Title: Mus musculus Cox8a (Cytochrome c oxidase subunit 8A, mitochondrial)

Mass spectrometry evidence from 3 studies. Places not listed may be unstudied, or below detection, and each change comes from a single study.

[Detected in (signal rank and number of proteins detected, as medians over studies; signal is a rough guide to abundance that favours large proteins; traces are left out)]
* somatosensory cortex | rank 9 of 250 (1 study)
* kidney cortex | rank 900 of 1700 (1 study)

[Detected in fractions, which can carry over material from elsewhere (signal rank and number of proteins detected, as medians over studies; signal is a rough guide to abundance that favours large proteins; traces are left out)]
* pancreas, peptide fraction (molecular weight cut-off filtrate) | rank 110 of 510 (1 study)